# Tpi Triosephosphate isomerase in Drosophila melanogaster

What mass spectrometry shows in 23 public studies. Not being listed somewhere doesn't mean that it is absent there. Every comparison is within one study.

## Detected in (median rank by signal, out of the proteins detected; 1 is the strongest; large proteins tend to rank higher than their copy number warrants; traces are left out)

  preblastoderm embryo extract; #38 of 2500 (1 study)
  prepupa; #110 of 6900 (1 study)
  whole body; #100 of 3100 (3 studies, 94 to 130)
  embryo; #75 of 1600 (1 study)
  flight muscle; #120 of 2200 (1 study)
  larva; #190 of 5100 (2 studies, 64 to 320)
  head; #190 of 4600 (4 studies, 57 to 310)
  S2R+ cells; #200 of 4200 (1 study)
  testis; #470 of 5700 (1 study)
  midgut; #280 of 1400 (3 studies, 160 to 340)
  female reproductive tract; #300 of 1700 (1 study)
  S2 cells (Drosophila melanogaster with Cricket paralysis virus); #390 of 1400 (1 study)
  S2 cells; #400 of 1400 (1 study)
  male accessory gland; #460 of 1500 (1 study)
  trachea; #330 of 700 (1 study)

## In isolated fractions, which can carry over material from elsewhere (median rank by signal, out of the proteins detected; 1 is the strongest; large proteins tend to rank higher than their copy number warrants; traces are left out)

  brain, mitochondria; #43 of 2000 (1 study)
  L2-4 cells, cytoplasm; #430 of 3300 (1 study)
  embryo, nuclear matrix; #280 of 1300 (1 study)
  L2-4 cells, membranes; #830 of 3900 (1 study)

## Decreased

  salm knockdown vs wild type [indirect flight muscles of adult Drosophila melanogaster]: 1.8× (n=2)
  Fl(2)d knockdown vs lacZ control knockdown [Drosophila S2R+ cells]: 1.6× (n=4)

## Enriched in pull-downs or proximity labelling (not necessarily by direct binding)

  ER BirA*G3-ER vs cytosolic V5-TurboID labeling [NeutrAvidin pull-downs of biotinylated proteins from fat body of Drosophila melanogaster larvae 6 h after wing imaginal disc ablation]: 2.6× (n=3)
  ER BirA*G3-ER vs cytosolic V5-TurboID labeling [NeutrAvidin pull-downs of biotinylated proteins from fat body of Drosophila melanogaster larvae 0 h after wing imaginal disc ablation]: 2.6× (n=3)

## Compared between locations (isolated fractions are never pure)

  jump muscle vs flight muscle [Drosophila melanogaster]: 3.1× lower (n=2)